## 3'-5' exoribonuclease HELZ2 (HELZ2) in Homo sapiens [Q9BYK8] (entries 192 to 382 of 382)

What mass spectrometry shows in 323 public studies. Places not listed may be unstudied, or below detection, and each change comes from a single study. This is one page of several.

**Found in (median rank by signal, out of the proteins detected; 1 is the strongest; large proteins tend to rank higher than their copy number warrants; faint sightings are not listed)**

- OV231 cells	rank 4900 of 7200 (1 study)
- colon organoids	rank 5000 of 7400 (1 study)
- BLM cells	rank 5100 of 7700 (1 study)
- giant cell tumor of bone cells	rank 4900 of 7000 (1 study)
- induced neurons	rank 5100 of 7600 (1 study)
- hESC-derived organoids	rank 5000 of 7200 (1 study)
- PANC-1 cells	rank 5400 of 8200 (2 studies, 5300 to 5400)
- pancreatic tumor	rank 5400 of 8200 (2 studies, 5100 to 5700)
- glioblastoma cells	rank 5600 of 8700 (2 studies, 4700 to 6400)
- prostate cancer cells	rank 5900 of 9600 (1 study)
- valve interstitial cells	rank 5200 of 7600 (1 study)
- SW1463 cells	rank 5800 of 8600 (1 study)
- kidney endothelial cells	rank 5900 of 8500 (1 study)
- embryoid bodies	rank 6600 of 9500 (1 study)
- iPSC-derived cardiomyocytes	rank 7600 of 11000 (1 study)

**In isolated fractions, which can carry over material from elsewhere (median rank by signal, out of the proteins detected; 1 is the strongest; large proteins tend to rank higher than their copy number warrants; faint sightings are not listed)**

- fibroblasts, organelles (Homo sapiens with Murine respirovirus)	rank 610 of 6700 (1 study)
- fibroblasts, organelles	rank 1200 of 6700 (1 study)
- fibroblasts, nucleus (Homo sapiens with Murine respirovirus)	rank 1600 of 6600 (1 study)
- fibroblasts, cytosol (Homo sapiens with Murine respirovirus)	rank 1700 of 5900 (1 study)

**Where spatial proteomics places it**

- high-density nucleosol, including ribosome	HCC827 cells, MCF7 cells, NCI-H322 cells, U251 cells
- nucleus (UniProt gives cytoplasm)	U2OS cells, NCI-H1975 cells, NCI-H2009 cells, NCI-H727 cells
- ribosome	U2OS cells, CFBE41o- cells

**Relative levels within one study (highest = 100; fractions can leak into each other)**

- pleura cancer cell lines 100, upper aerodigestive tract cancer cell lines 84, thyroid cancer cells 79, pancreas cancer cell lines 75, down to bone cancer cell lines 35
- BT-549 cells 100, HCC1937 cells 65, HCC1187 cells 60, HCC70 cells 47, down to SK-BR-3 cells 25
- BT-549 cells 100, HCC2157 cells 72, HCC1937 cells 59, MDA-MB-468 cells 59, down to SUM185PE cells 38
- SK-MEL-3 cells 100, RPMI-7951 cells 28, SK-MEL-1 cells 14, A375 cells 10, down to G-361 cells 9
- TALL-104 cells 100, COG-LL-356h cells 96, CCRF-SB cells 87, KOPN-8 cells 61, down to COG-LL-394h cells 11
- SU.86.86 cells 100, KYSE-270 cells 48, TT cells 2, COR-L24 cells 1
- HUVEC 100, iPSC-derived endothelial cells 8, induced pluripotent stem cells 8
- MCF7 cells 100, NCI-H2030 cells 99, A431 cells 57, SK-MEL-147 cells 56, down to K562 cells 16
- SW1990 cells 100, Panc 10.05 cells 53, MIA PaCa-2 cells 30, HPAC cells 21, down to PANC-1 cells 12
- GAMG cells 100, MCF7 cells 41, HepG2 cells 19, HEK293 cells 13, down to Jurkat cells 2
- fractions of HEK293T cells: microsomes 100, REEP5-positive ER membrane vesicles 78, whole 47

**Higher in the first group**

- influenza A virus infection (18 h) vs mock [human A549 cells]: 5.2× (n=3)
- wild-type IFN-beta 1x vs mock [human A549 lung epithelial cells carrying an ISG15-promoter Renilla reporter (AIR cells)]: 4.3× (n=3)
- wild-type IFN-beta 10x vs mock [human A549 lung epithelial cells carrying an ISG15-promoter Renilla reporter (AIR cells)]: 12× (n=3)
- IFN-beta deltaS13 1x vs mock [human A549 lung epithelial cells carrying an ISG15-promoter Renilla reporter (AIR cells)]: 9.7× (n=3)
- IFN-beta deltaS13 10x vs mock [human A549 lung epithelial cells carrying an ISG15-promoter Renilla reporter (AIR cells)]: 19× (n=3)
- IFN-beta deltaS13 vs wild-type IFN-beta, both at 1x dose [human A549 lung epithelial cells carrying an ISG15-promoter Renilla reporter (AIR cells)]: 2.2× (n=3)
- nsp15 H235A EndoU mutant vs wild-type SARS-CoV-2 (48 h) [human stem cell-derived lung alveolar type II epithelial cells]: 2.4× (n=3)
- nsp15 H235A EndoU mutant vs wild-type SARS-CoV-2 (72 h) [human stem cell-derived lung alveolar type II epithelial cells]: 2.8× (n=3)
- nsp15 K290A EndoU mutant vs wild-type SARS-CoV-2 (72 h) [human stem cell-derived lung alveolar type II epithelial cells]: 3.4× (n=3)
- TGS1 knockdown vs control shRNA [human acute myeloid leukaemia cells]: 2.8× (n=3)
- EBV infection (2 days) vs uninfected [primary B cells isolated from human peripheral blood and cultured]: 2.2× (n=3)
- EBV infection (4 days) vs uninfected [primary B cells isolated from human peripheral blood and cultured]: 1.7× (n=3)
- interferon gamma vs untreated [cultured human brain endothelial cells]: 4.2× (n=3)
- SARS-CoV-2 infection vs mock, both vehicle-treated [primary normal human bronchial epithelial cells (NHBE) grown in culture]: 1.9× (n=6)
- BT-549 triple-negative breast cancer cells vs non-tumorigenic MCF-10A cells [human BT-549 breast cancer cells vs human MCF-10A breast epithelial cells]: 12× (n=9)
- RS-35d (20 µM, 24 h) vs DMSO vehicle [human BxPC-3 pancreatic ductal adenocarcinoma cells]: 8× (n=3)
- TNFa-mix vs untreated [human Caco-2 cells]: 97× (n=6)
- SARS-CoV-2 infection (24 h) vs mock [human Caco-2 cells]: 1.8× (n=3)
- ancestral SARS-CoV-2 (3 days) vs UV-inactivated ancestral virus [human Calu-3 lung adenocarcinoma cells]: 3× (n=3)
- ancestral SARS-CoV-2 (3 days) vs not infected [human Calu-3 lung adenocarcinoma cells]: 3.1× (n=3)
- alpha variant SARS-CoV-2 (3 days) vs not infected [human Calu-3 lung adenocarcinoma cells]: 2.8× (n=3)
- ancestral SARS-CoV-2 (7 days) vs UV-inactivated ancestral virus [human Calu-3 lung adenocarcinoma cells]: 2× (n=3); this study has 2 more such comparisons
- 100 U interferon-beta vs vehicle at time point 6 [primary human CD4 T cells]: 3.9× (n=4)
- 1000 U interferon-beta vs vehicle at time point 6 [primary human CD4 T cells]: 3.5× (n=4)
- 100 U interferon-beta vs vehicle at time point 7 [primary human CD4 T cells]: 9× (n=4)
- 1000 U interferon-beta vs vehicle at time point 7 [primary human CD4 T cells]: 9.8× (n=4)
- interferon gamma (600 ng/ml, 48 h) vs DMSO vehicle control [colorectal cancer patient-derived organoid cells expanded in culture]: 3.1× (n=3)
- covalent PIN1 inhibitor CL71 vs DMSO [cultured human cells]: 1.3× (n=2)
- Torin plus CK2 inhibitor vs Torin alone [cultured human cells (FamC set)]: 1.6× (n=4)
- Torin plus CK2 inhibitor vs Torin alone [cultured human cells (FamB set)]: 1.4× (n=4)
- Sendai virus infection vs uninfected [subcellular fractions of human fibroblast cells]: 1.6× (n=3)
- Sendai virus (6 h) vs uninfected [human fibroblast cells]: 1.5× (n=2)
- Sendai virus (8 h) vs uninfected [human fibroblast cells]: 2.2× (n=2)
- HSV-1 infection 36 h vs 0 h [human gingival fibroblasts cultured in vitro]: 5× (n=3)
- HSV-1 infection 48 h vs 0 h [human gingival fibroblasts cultured in vitro]: 5.3× (n=3)
- HSV-1 infection 72 h vs 0 h [human gingival fibroblasts cultured in vitro]: 4.9× (n=3)
- IL-1β vs vehicle control [human HaCaT keratinocyte cell pellets]: 2.5× (n=5)
- TNF-α vs vehicle control [human HaCaT keratinocyte cell pellets]: 3.5× (n=5)
- USP18 knockout vs wild type, both treated with IFN [human HAP1 cells]: 13× (n=3)
- IFNγ vs untreated [human HAP1 wild-type cells]: 1.7× (n=3)
- TGFB1 (10 ng/mL, 48 h) vs untreated [human HCCLM3 hepatocellular carcinoma cells]: 3.1× (n=3)
- chronic heat stress 39 °C for 4 days vs 37 °C, wild type [human HEK293T cells]: 1.6× (n=3)
- chronic heat stress 39 °C for 4 days vs 37 °C, Hsp90β knockout [human HEK293T cells]: 1.6× (n=3)
- TIMMDC1 knockout vs wild type [human HEK293T cells]: 1.7× (n=3)
- acetaminophen plus interleukin-6 vs interleukin-6 alone [human HepG2 hepatoma cells]: 1.6× (n=3)
- acetaminophen vs DMSO vehicle [human HepG2 hepatoma cells]: 1.6× (n=3)
- simvastatin (25 µM, 48 h) vs vehicle control [human HepG2 cells]: 2.1× (n=3, technical repeats)
- HCMV infection (48 h) vs mock, in wild-type cells [human HFF-1 foreskin fibroblasts]: 13× (n=4)
- HCMV infection (72 h) vs mock, in wild-type cells [human HFF-1 foreskin fibroblasts]: 3.5× (n=4)
- HCMV infection (48 h) vs mock, in ZAP knockout cells [human HFF-1 foreskin fibroblasts]: quantified only in KO HCMV 48h (n=4)
- MVA infection with cytosine arabinoside (18 h) vs mock-infected [human HFFF-TERT telomerase-immortalised foreskin fibroblasts]: 1.6× (n=2)
- heat-inactivated MVA (18 h) vs mock-infected [human HFFF-TERT telomerase-immortalised foreskin fibroblasts]: 5.7× (n=2)
- Torin2 (24 h) vs DMSO [human HMC3 microglial cells]: 2.2× (n=3)
- 25 µM mitragynine (24 h) vs DMSO vehicle [human HT-29 colorectal adenocarcinoma cells]: 1.5× (n=5)
- 50 µM mitragynine (24 h) vs DMSO vehicle [human HT-29 colorectal adenocarcinoma cells]: 2.1× (n=5)
- Ngn2-induced neurons (18 days) vs hiPSCs [human hiPSC-derived Ngn2-induced neurons vs human hiPSCs]: 2.4× (n=2)
- day 2 vs day 0 of neuronal differentiation [H9 human embryonic stem cells differentiating into induced neurons by NGN2 induction]: 1.7× (n=2)
- day 7 of neuronal induction vs undifferentiated iPSCs [human iPSC-derived cells carrying doxycycline-inducible NGN2, cultured feeder-free]: 3.1× (n=3)
- day 14 of neuronal induction vs undifferentiated iPSCs [human iPSC-derived cells carrying doxycycline-inducible NGN2, cultured feeder-free]: 3.3× (n=3)
- lesional vs non-lesional skin of psoriasis patients [laser-microdissected inner epidermis (excluding stratum corneum) of human skin biopsies]: 1.8× (n=8)
- Crohn's disease vs healthy control [intestinal biopsies (ileum or colon) from newly diagnosed, treatment-naive patients and healthy controls]: 2× (n=67)
- day 17 of differentiation vs day 0 [human induced pluripotent stem cells differentiated into keratinocytes in culture]: 1.7× (n=5)
- passage 0 vs day 17 of differentiation [human induced pluripotent stem cells differentiated into keratinocytes in culture]: 2.8× (n=5)
- LPS (6 h) vs unstimulated [human iPSC-derived macrophages (KOLF2 line) differentiated in culture]: 2.8× (n=3)
- LPS (24 h) vs unstimulated [human iPSC-derived macrophages (KOLF2 line) differentiated in culture]: 3× (n=3)
- day 3 of neuronal differentiation vs undifferentiated iPSCs [human KOLF2.1J iPSCs differentiated into neurons in culture]: 1.6× (n=5)
- day 7 of neuronal differentiation vs undifferentiated iPSCs [human KOLF2.1J iPSCs differentiated into neurons in culture]: 1.6× (n=5)
- day 10 of neuronal differentiation vs undifferentiated iPSCs [human KOLF2.1J iPSCs differentiated into neurons in culture]: 2.2× (n=5)
- day 28 of neuronal differentiation vs undifferentiated iPSCs [human KOLF2.1J iPSCs differentiated into neurons in culture]: 19× (n=5)
- day 5 vs day 3 of doxycycline-induced NGN3 differentiation [human NGN3-inducible iPSC-derived neurons (NGN3m line) differentiated in culture]: 3.4× (n=3)
- day 4 of differentiation vs day 0 iPSCs [human Ff-I01 iPSCs differentiated into hepatocyte-like cells in 2D culture]: 2× (n=2)
- day 21 of differentiation vs day 0 iPSCs [human Ff-I01 iPSCs differentiated into hepatocyte-like cells in 2D culture]: 3.1× (n=3)
- basal-out suspension culture vs Matrigel culture, both in differentiation medium for 6 days [human jejunal enteroids derived from adult stem cells]: 4.3× (n=4)
- CTL019 CAR-T cells (3 days) vs no CAR-T cells, non-targeting control [human JeKo-1 mantle cell lymphoma cells with CRISPR activation]: 3× (n=3)
- erdafitinib-resistant vs parental [human JMSU1 bladder cancer cells]: 1.8× (n=3)
- pitavastatin (24 h) vs DMSO, in BRAF-inhibitor resistant cells [human K029A melanoma cells]: 1.4× (n=3)
- interferon gamma vs untreated [cultured human liver endothelial cells]: 4.1× (n=3)
- 10 nM R1881 vs ethanol vehicle [human LNCaP cells grown in charcoal-stripped serum medium]: 2× (n=3)
- interferon gamma vs untreated [cultured human lung endothelial cells]: 4× (n=3)
- TGF-β1 (10 days) vs untreated [human MCF10A cells]: 1.4× (n=2)
- CDS2 knockout vs control sgRNA [human MCF7 breast cancer cells]: 1.7× (n=4)
- MDA-MB-231 triple-negative breast cancer cells vs non-tumorigenic MCF-10A cells [human MDA-MB-231 breast cancer cells vs human MCF-10A breast epithelial cells]: 3.5× (n=9)
- M1 polarization (LPS + IFN-gamma) vs M2 polarization (IL-4 + IL-13) [in vitro polarized macrophages derived from blood monocytes of healthy donors]: 66× (n=3)
- IFN-γ (24 h) vs no IFN-γ, both with negative control siRNA [human NCI-H1944 lung adenocarcinoma cells]: 1.4× (n=3)
- IFN-γ (48 h) vs no IFN-γ, both with negative control siRNA [human NCI-H1944 lung adenocarcinoma cells]: 1.4× (n=3)
- IFN-γ (24 h) vs no IFN-γ, both with PTP4A1 siRNA [human NCI-H1944 lung adenocarcinoma cells]: 1.5× (n=3)
- IFN-γ (48 h) vs no IFN-γ, both with PTP4A1 siRNA [human NCI-H1944 lung adenocarcinoma cells]: 1.4× (n=3)
- KANSL2 overexpression vs empty-vector control [human NCI-H929 multiple myeloma cells]: 1.3× (n=4)
- 500 nM brequinar (7 days) vs DMSO [human PaTu-8902 pancreatic cancer cells]: 1.9× (n=3)
- 5 uM brequinar (24 h) vs DMSO [human PaTu-8988T pancreatic cancer cells]: 1.8× (n=3)
- long-term zinc treatment vs untreated [human PC-3 prostate cancer cells]: 13× (n=3)
- PC3 prostate cancer cells vs benign RWPE-1 cells, both in MEM [human PC3 prostate cancer cells vs human RWPE-1 benign prostate epithelial cells]: 2.5× (n=3)
- CTCF degradation by IAA (24 h) vs untreated [human SEM B-cell acute lymphoblastic leukemia cells carrying an auxin-inducible degron on CTCF]: 1.7× (n=3)
- CTCF degradation by IAA (48 h) vs untreated [human SEM B-cell acute lymphoblastic leukemia cells carrying an auxin-inducible degron on CTCF]: 1.9× (n=3)
- 500 nM decitabine vs untreated [human SKOV3-IP1 ovarian cancer cells]: 31× (n=3)
- IFNγ priming vs no priming, both infected with EPEC-0 for 2 h [human SNU-C5 colorectal cancer cells]: 2.4× (n=2)
- IFNγ priming vs no priming, both infected with EPEC-1 for 2 h [human SNU-C5 colorectal cancer cells]: 2.4× (n=2)
- hypoxia vs normoxia, both at pH 6.4 [human SW1222 colorectal cancer cells]: 1.9× (n=3)
- acidic pH 6.4 vs pH 7.4, both in hypoxia [human SW1222 colorectal cancer cells]: 1.9× (n=3)
- Semliki Forest virus infection vs mock [human THP-1 cells]: 7× (n=4)
- interferon alpha (10 ng/mL, 16 h) vs untreated [human THP-1 monocytic cells]: 2.4× (n=3)
- 40 nM bis-HTE-dd-cGAMP for 18 h vs untreated [human THP-1 monocytic cells]: 7.8× (n=4)
- heat-inactivated MVA (12 h) vs mock-infected (12 h) [PMA-differentiated human THP-1 macrophages]: 3.1× (n=2)
- tRNALeu(TAA) transfection vs no tRNA, both with 100 nM camptothecin [human TOV-112D ovarian cancer cells treated with transfection reagent]: 8.1× (n=3)
- BAP1 overexpression vs control [trophoblast organoids derived from human trophoblast stem cells]: 1.7× (n=3)
- 100 mM ethanol for 48 h vs untreated [human VL-17A cells (HepG2 derivative overexpressing alcohol dehydrogenase and CYP2E1)]: 1.5× (n=5)

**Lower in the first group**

- CR-1-31-B (10 nM, 36 h) vs DMSO [human A375 melanoma cells]: quantified only in A375 DMSO (n=4)
- BRAF-inhibitor-resistant A375R vs parental A375, both DMSO-treated [BRAF-inhibitor-resistant human A375R melanoma cells selected with PLX4032 vs human A375 melanoma cells]: 1.5× (n=4)
- osteogenic induction for 14 days vs growth medium (day 0), mock control cells [human ASC/TERT1 adipose-derived mesenchymal stem cells carrying an empty vector]: 2.9× (n=3)
- colorectal cancer tumor vs adjacent normal tissue [colon tissue from colorectal cancer patients]: 1.6× (n=45)
- Inflachromene (5 days) vs untreated [proliferative early-passage human IMR90 lung fibroblasts]: 2× (n=3)
- DMAG-17 (3 days) vs untreated [proliferative early-passage human IMR90 lung fibroblasts]: 2.1× (n=3)
- day 60 vs day 5 of maturation, cTnC D65A mutant [human iPSC-derived cardiomyocytes]: 3.8× (n=3)
- pitavastatin plus GGPP vs pitavastatin alone, in BRAF-inhibitor resistant cells [human K029A melanoma cells]: 1.4× (n=3)
- long-term estrogen-deprived (LTED) vs parental, both serum-starved and unstimulated [human MCF7 breast cancer cells]: 1.6× (n=3)
- tamoxifen-resistant (TAMR) vs parental, both serum-starved and unstimulated [human MCF7 breast cancer cells]: 1.9× (n=3)
- long-term estrogen-deprived (LTED) cells in their own estrogen-free medium vs parental cells in normal medium [human MCF7 breast cancer cells]: 1.6× (n=3)
- tamoxifen-resistant (TAMR) cells with 4-hydroxytamoxifen vs parental cells in normal medium [human MCF7 breast cancer cells]: 1.9× (n=3)
- PLXNB2 siRNA knockdown vs control siRNA, both as clusters [human MDA-MB-231 breast cancer cells]: 1.6× (n=3)
- M2a (M-CSF, then IL-4 and IL-13) vs M1 (GM-CSF, then LPS and IFN-γ) [primary human monocyte-derived macrophages differentiated in vitro from blood CD14+ monocytes]: quantified only in M1 (n=4)
- day 8 vs day 0 of neuronal induction, 2D culture [human ReNcell neural stem cells differentiated into neurons]: 1.8× (n=2)
- day 18 vs day 0 of neuronal induction, 2D culture [human ReNcell neural stem cells differentiated into neurons]: 2.3× (n=2)
- day 3 vs day 0 of neuronal induction, 3D culture [human ReNcell neural stem cells differentiated into neurons]: 2.1× (n=2)
- day 8 vs day 0 of neuronal induction, 3D culture [human ReNcell neural stem cells differentiated into neurons]: 1.7× (n=2)
- day 18 vs day 0 of neuronal induction, 3D culture [human ReNcell neural stem cells differentiated into neurons]: 1.8× (n=2)
- GPX1 shRNA knockdown vs non-targeting control shRNA [human T-5H-FC#1 myxoid liposarcoma model cells transduced with lentiviral shRNA, grown as adherent monolayer cultures]: 2.2× (n=3)
- 2-bromopalmitate vs DMSO vehicle [PMA-differentiated human THP-1 macrophages stimulated with LPS and IFNγ for 3 h]: 1.7× (n=3)
- TBXT-inhibiting DARPin D4 vs control DARPin E3_5, both with non-targeting sgRNA [human UM-Chor1 chordoma cells expressing Cas9]: 2.3× (n=3)
- TBXT-inhibiting DARPin D4 vs control DARPin E3_5, both with IGFBP3 knockout [human UM-Chor1 chordoma cells expressing Cas9]: 1.9× (n=3)
- aging vs control [human WI-38 fibroblast cells]: 1.8×

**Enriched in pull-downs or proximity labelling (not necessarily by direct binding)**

- SpCas9-Flag pull-down vs negative control pull-down [anti-FLAG pull-downs from human DU145 cells]: 2.1× (n=3)
- ADAR1 p110 wild-type bait vs GFP control bait, interferon treated [tagged-bait pull-downs from human Flp-In T-REx 293 cells]: quantified only in p110 WT IFN (n=3)
- ADAR1 p150 wild-type bait vs GFP control bait, interferon treated [tagged-bait pull-downs from human Flp-In T-REx 293 cells]: quantified only in p150 WT IFN (n=3)
- RNA1.2 sense probe vs antisense probe [lncRNA RAP-MS pull-downs from human foreskin fibroblasts lytically infected with HCMV Toledo]: quantified only in RNA1.2 sense (n=2)
- RNA4.9 sense probe vs antisense probe [lncRNA RAP-MS pull-downs from human foreskin fibroblasts lytically infected with HCMV Toledo]: quantified only in RNA4.9 sense (n=2)
- RPS3A-GFP pull-down vs untagged control [anti-GFP pull-downs from human HCT116 cells]: 3.6× (n=3)
- wild-type eGFP-FUS co-IP vs FLAG-eGFP control co-IP [anti-GFP co-IPs from human HEK293T cells expressing eGFP-tagged proteins]: quantified only in WT FUS (n=3)
- P525L eGFP-FUS co-IP vs FLAG-eGFP control co-IP [anti-GFP co-IPs from human HEK293T cells expressing eGFP-tagged proteins]: quantified only in P525L FUS (n=3)
- organic solvent extraction followed by Ti4+-IMAC capture vs total cell lysate [human 293T cells]: quantified only in Ti4+-IMAC capture (n=3)
- Flag-YTHDC1 pull-down vs empty vector pull-down [anti-FLAG pull-downs from human HEK293T cells]: 3.7× (n=3)
- TRIM24 pull-down vs IgG [RIME pull-downs from human MCF-7 cells]: quantified only in MCF-7 TRIM24 (n=4)
- ORF57::mCherry pull-down vs mCherry alone, untreated [anti-RFP pull-downs from human SH-SY5Y cells expressing ORF57::mCherry vs anti-RFP pull-downs from human SH-SY5Y cells expressing mCherry]: 4.8× (n=4)
- ORF57::mCherry pull-down vs mCherry alone, both with 300 µM sodium arsenite for 90 min [anti-RFP pull-downs from human SH-SY5Y cells expressing ORF57::mCherry vs anti-RFP pull-downs from human SH-SY5Y cells expressing mCherry]: 5.3× (n=4)
- G3BP1-APEX vs NES-APEX pull-down, both with DMSO and arsenate stress [streptavidin pull-downs of APEX-biotinylated proteins from tetracycline-induced human U2OS cells under sodium arsenate stress]: 3.3× (n=3)
- G3BP1-APEX vs NES-APEX pull-down, both with QUMA-1 and arsenate stress [streptavidin pull-downs of APEX-biotinylated proteins from tetracycline-induced human U2OS cells under sodium arsenate stress]: 2.7× (n=4)

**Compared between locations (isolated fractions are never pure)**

- immune-enriched vs tumor-enriched cellular neighborhood [archival FFPE triple-negative breast cancer tissue, laser-microdissected cellular neighborhoods]: 2.7× lower (n=4)
- microsomes vs cell lysate [human HEK293T cells expressing cleavable epitope-tagged REEP5]: 2.1× higher (n=3)
- HUVECs vs iPSCs [Homo sapiens]: 6.8× higher (n=3)

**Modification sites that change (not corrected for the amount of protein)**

- S1253 phosphorylation (Q9BYK8): vvDD-IL2 vaccinia virus infection vs mock [human PANC-1 pancreatic carcinoma cells]: 1.4× higher (n=4)
- S1253 phosphorylation (Q9BYK8): SCF (30 min) vs untreated [human skin-derived mast cells cultured from skin]: quantified only in SCF 30 min (n=3)
- S1253 phosphorylation (Q9BYK8): SCF (30 min) vs untreated [human skin-derived mast cells cultured from foreskin tissue]: quantified only in SCF 30 min (n=3)
- S1253 phosphorylation (Q9BYK8): 8 days vs 0 min of differentiation [human pluripotent stem cells differentiating into cerebral organoids]: 2.6× higher (n=4)
- S1253 phosphorylation (Q9BYK8): MRTX1257 (72 h) vs DMSO [human SW837 colorectal cancer cells]: 1.3× lower (n=4)
- S585 phosphorylation (Q9BYK8): hydrocortisone (2.75 µM, 48 h) vs vehicle [human H1944 lung adenocarcinoma cells grown after hormone deprivation]: 6.3× lower (n=3)
- S585 phosphorylation (Q9BYK8): MRTX1257 (24 h) vs DMSO [human NCI-H358 lung cancer cells]: 1.6× lower (n=4)
- S585 phosphorylation (Q9BYK8): long-term oestrogen deprivation (LTED) vs estradiol-supplemented wild type [human MCF7 breast cancer cells]: 5.7× lower (n=3)
- S585 phosphorylation (Q9BYK8): LB-100 (4 µM, 12 h) vs untreated [human SW-480 colorectal adenocarcinoma cells]: 1.7× higher (n=4)
- T2266 phosphorylation (Q9BYK8): 10% serum (10 min) vs untreated [human cardiac myocytes (HCM) in culture]: 3.7× lower (n=4)